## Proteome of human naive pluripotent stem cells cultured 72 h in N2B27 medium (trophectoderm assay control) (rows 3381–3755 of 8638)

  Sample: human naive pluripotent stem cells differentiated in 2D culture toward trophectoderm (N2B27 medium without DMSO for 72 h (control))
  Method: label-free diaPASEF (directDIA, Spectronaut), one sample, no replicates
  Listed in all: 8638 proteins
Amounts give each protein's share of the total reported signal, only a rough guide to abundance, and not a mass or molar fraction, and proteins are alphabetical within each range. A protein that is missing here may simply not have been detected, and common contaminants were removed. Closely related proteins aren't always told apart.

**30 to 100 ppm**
gene_name	accession
ADPRS	Q9NX46
ALG2	Q9H553
ANAPC2	Q9UJX6
ANAPC4	Q9UJX5
ARHGAP18	Q8N392
ATG7	O95352
ATP6AP2	O75787
BRI3BP	Q8WY22
BUB1B	O60566
CC2D1A	Q6P1N0
CCNL2	Q96S94
CENPV	Q7Z7K6
CEP170	Q5SW79
CERS4	Q9HA82
CFL2	Q9Y281
CHPF	Q8IZ52
CHST2	Q9Y4C5
CLASP2	O75122
CLTA	P09496
CMSS1	Q9BQ75
COX5B	P10606
DCAF8	Q5TAQ9
DERPC	P0CG12
DMAP1	Q9NPF5
EHMT2	Q96KQ7
EIF2AK2	P19525
EIF2D	P41214
ELOVL5	Q9NYP7
EML2	O95834
EP300	Q09472
EP400	Q96L91
ERGIC1	Q969X5
ERI1	Q8IV48
ERMP1	Q7Z2K6
EVL	Q9UI08
FAIM	Q9NVQ4
FGFR3	P22607
FHIP2A	Q5W0V3
FN1	P02751
GCNT1	Q02742
GGA2	Q9UJY4
GLE1	Q53GS7
GNS	P15586
GOLGA5	Q8TBA6
GOLM1	Q8NBJ4
GPCPD1	Q9NPB8
GSTM1	P09488
HAGH	Q16775
HELZ2	Q9BYK8
HIF1AN	Q9NWT6
HMGCR	P04035
HMGN4	O00479
ILKAP	Q9H0C8
JTB	O76095
KBTBD2	Q8IY47
KDM5D	Q9BY66
KIF4A	O95239
KLHL18	O94889
KNTC1	P50748
LACTB2	Q53H82
LANCL2	Q9NS86
LDLR	P01130
LEMD3	Q9Y2U8
LLPH	Q9BRT6
LPCAT3	Q6P1A2
LZIC	Q8WZA0
MAIP1	Q8WWC4
MAN1C1	Q9NR34
MEST	Q5EB52
MIA3	Q5JRA6
MOCS3	O95396
MPV17L2	Q567V2
MRPL3	P09001
MRPL46	Q9H2W6
MRPS17	Q9Y2R5
MRPS35	P82673
MT-ATP8	P03928
MTFR1L	Q9H019
MTMR2	Q13614
MYO19	Q96H55
MYO5A	Q9Y4I1
MYO6	Q9UM54
NAXE	Q8NCW5
NBAS	A2RRP1
NDUFAF2	Q8N183
NECAP2	Q9NVZ3
NHLRC2	Q8NBF2
NNT	Q13423
NSMCE4A	Q9NXX6
NTHL1	P78549
NUDCD3	Q8IVD9
NUDT3	O95989
NXT2	Q9NPJ8
OTULIN	Q96BN8
PARP12	Q9H0J9
PCCB	P05166
PDCD2	Q16342
PFKFB4	Q16877
PI4K2A	Q9BTU6
PIN4	Q9Y237
PITHD1	Q9GZP4
PKN1	Q16512
PLSCR1	O15162
PMM1	Q92871
POLA2	Q14181
POLR3B	Q9NW08
POLRMT	O00411
PPIE	Q9UNP9
PPP1R14B	Q96C90
PPT2	Q9UMR5
PRDM14	Q9GZV8
PRKD2	Q9BZL6
PRPF39	Q86UA1
PTPN23	Q9H3S7
PUS3	Q9BZE2
RAB23	Q9ULC3
RAB3D	O95716
RAP1GAP2	Q684P5
RASA1	P20936
RBM33	Q96EV2
RFT1	Q96AA3
RHOT1	Q8IXI2
RMI2	Q96E14
RNF214	Q8ND24
RPLP1	P05386
RPP25L	Q8N5L8
RPP38	P78345
RRP8	O43159
SEC62	Q99442
SH2D4A	Q9H788
SHTN1	A0MZ66
SLC25A24	Q6NUK1
SLC30A7	Q8NEW0
SNUPN	O95149
SPRY4	Q9C004
STX5	Q13190
SUN1	O94901
TARBP2	Q15633
TFB1M	Q8WVM0
TMEM14C	Q9P0S9
TOR1B	O14657
TRIM11	Q96F44
TRIM25	Q14258
TUT1	Q9H6E5
UBR2	Q8IWV8
VPS45	Q9NRW7
VWA8	A3KMH1
WASHC5	Q12768
WDR55	Q9H6Y2
XPNPEP3	Q9NQH7
XPO6	Q96QU8
XXYLT1	Q8NBI6
ZC2HC1A	Q96GY0
ZC3HC1	Q86WB0
ZFAND6	Q6FIF0
ZMYM4	Q5VZL5

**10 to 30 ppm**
gene	accession
ABCB7	O75027
ABHD10	Q9NUJ1
ACAD9	Q9H845
ACY1	Q03154
ADAM9	Q13443
AFAP1	Q8N556
AFF4	Q9UHB7
AGTRAP	Q6RW13
AK3	Q9UIJ7
AMOTL2	Q9Y2J4
ANKFY1	Q9P2R3
ANPEP	P15144
ARFGAP3	Q9NP61
ARMCX1	Q9P291
ATG13	O75143
ATP6V0A4	Q9HBG4
AVL9	Q8NBF6
B4GALT1	P15291
BEND3	Q5T5X7
BRD2	P25440
C1orf122	Q6ZSJ8
CACNA2D1	P54289
CAPN7	Q9Y6W3
CARNMT1	Q8N4J0
CASP6	P55212
CCDC59	Q9P031
CDA	P32320
CDC42EP4	Q9H3Q1
CDCA5	Q96FF9
CDK4	P11802
CDK5	Q00535
CENPC	Q03188
CERS2	Q96G23
CETN2	P41208
CGAS	Q8N884
CIRBP	Q14011
CLPTM1L	Q96KA5
CNOT2	Q9NZN8
CNPY3	Q9BT09
COX7B	P24311
CRELD2	Q6UXH1
CTU2	Q2VPK5
CUTC	Q9NTM9
CXorf38	Q8TB03
DCTN6	O00399
DDX55	Q8NHQ9
DERA	Q9Y315
DHX33	Q9H6R0
DNAAF5	Q86Y56
DOCK6	Q96HP0
DPH5	Q9H2P9
DPH6	Q7L8W6
DUS2	Q9NX74
DYRK1A	Q13627
EFL1	Q7Z2Z2
EHMT1	Q9H9B1
EMC10	Q5UCC4
EMC3	Q9P0I2
EMC8	O43402
EXOC4	Q96A65
FASTKD5	Q7L8L6
FBXO28	Q9NVF7
FCSK	Q8N0W3
FLAD1	Q8NFF5
FRYL	O94915
FTH1	P02794
FTSJ1	Q9UET6
GABARAPL2	P60520
GADD45GIP1	Q8TAE8
GCC2	Q8IWJ2
GGA1	Q9UJY5
GMNN	O75496
GRB10	Q13322
GTF2IRD1	Q9UHL9
GTSE1	Q9NYZ3
HAUS8	Q9BT25
HDDC3	Q8N4P3
HEBP1	Q9NRV9
HEXIM1	O94992
HIKESHI	Q53FT3
HMCES	Q96FZ2
HPS6	Q86YV9
HS1BP3	Q53T59
INTS5	Q6P9B9
ISG20L2	Q9H9L3
ITM2B	Q9Y287
ITM2C	Q9NQX7
JADE1	Q6IE81
KBTBD8	Q8NFY9
KDELR1	P24390
KIAA1143	Q96AT1
LCLAT1	Q6UWP7
LDB1	Q86U70
LRRFIP2	Q9Y608
LTN1	O94822
MAEA	Q7L5Y9
MAP2K6	P52564
MAPKAPK2	P49137
MAX	P61244
MCUR1	Q96AQ8
MED15	Q96RN5
MED24	O75448
METTL2B	Q6P1Q9
MFN2	O95140
MGA	Q8IWI9
MGAT1	P26572
MGMT	P16455
MIDEAS	Q6PJG2
MIS18A	Q9NYP9
MKLN1	Q9UL63
MPHOSPH8	Q99549
MRI1	Q9BV20
MRPS33	Q9Y291
MT-CYB	P00156
MT-ND4	P03905
MVB12A	Q96EY5
MYO18A	Q92614
MYO9B	Q13459
NAV1	Q8NEY1
NCAPD3	P42695
NCOR2	Q9Y618
NDUFAF3	Q9BU61
NDUFB7	P17568
NEK7	Q8TDX7
NF1	P21359
NFS1	Q9Y697
NFXL1	Q6ZNB6
NOM1	Q5C9Z4
NPC1	O15118
NUMBL	Q9Y6R0
ORC1	Q13415
OSTF1	Q92882
OTUD6B	Q8N6M0
OVCA2	Q8WZ82
P3H1	Q32P28
PARVB	Q9HBI1
PATJ	Q8NI35
PAXBP1	Q9Y5B6
PBDC1	Q9BVG4
PDPR	Q8NCN5
PEF1	Q9UBV8
PHF23	Q9BUL5
PHF3	Q92576
PHF8	Q9UPP1
PIGS	Q96S52
PIGT	Q969N2
PLTP	P55058
PML	P29590
PNPO	Q9NVS9
POLB	P06746
POLR3F	Q9H1D9
POU2F1	P14859
PPP2R5A	Q15172
PPP3CB	P16298
PRC1	O43663
PRSS8	Q16651
PSEN1	P49768
PSMG3	Q9BT73
PSRC1	Q6PGN9
PTMS	P20962
RABAC1	Q9UI14
REXO4	Q9GZR2
RFC1	P35251
RFK	Q969G6
RHBDD2	Q6NTF9
RPP25	Q9BUL9
SASH1	O94885
SCO2	O43819
SCYL1	Q96KG9
SCYL2	Q6P3W7
SEPHS2	Q99611
SERPINB5	P36952
SH3PXD2A	Q5TCZ1
SINHCAF	Q9NP50
SNTB2	Q13425
SNX17	Q15036
SORBS3	O60504
SPECC1	Q5M775
SPTBN4	Q9H254
STK38L	Q9Y2H1
STX6	O43752
SUCO	Q9UBS9
SULT1A3/SULT1A4	P0DMM9
SUMF2	Q8NBJ7
TAF8	Q7Z7C8
TASOR2	Q5VWN6
TDP1	Q9NUW8
TMEM11	P17152
TMEM126A	Q9H061
TMEM126B	Q8IUX1
TMEM87A	Q8NBN3
TONSL	Q96HA7
TP53	P04637
TRAF2	Q12933
TRAM1	Q15629
TRAPPC8	Q9Y2L5
TRIP11	Q15643
TRMT61A	Q96FX7
TUBGCP2	Q9BSJ2
UBASH3B	Q8TF42
UBE2Q1	Q7Z7E8
UBLCP1	Q8WVY7
UBXN4	Q92575
ULK1	O75385
USP15	Q9Y4E8
USP19	O94966
VAC14	Q08AM6
VIRMA	Q69YN4
VPS16	Q9H269
VPS26B	Q4G0F5
WAC	Q9BTA9
WASHC2A	Q641Q2
WTAP	Q15007
XIAP	P98170
YTHDC2	Q9H6S0
ZC3H7B	Q9UGR2
ZFYVE19	Q96K21
ZMYM1	Q5SVZ6
ZNF430	Q9H8G1